Title: Xenopus tropicalis Eukaryotic translation initiation factor 4E (eif4e) [F7D6P9]

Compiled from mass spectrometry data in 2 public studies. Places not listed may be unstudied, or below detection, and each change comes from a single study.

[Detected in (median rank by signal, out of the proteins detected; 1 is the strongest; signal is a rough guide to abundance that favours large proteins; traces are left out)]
• embryo  no. 740 of 1900 (1 study)
• toe tip  no. 1100 of 2300 (1 study)
• back skin  no. 1200 of 2100 (1 study)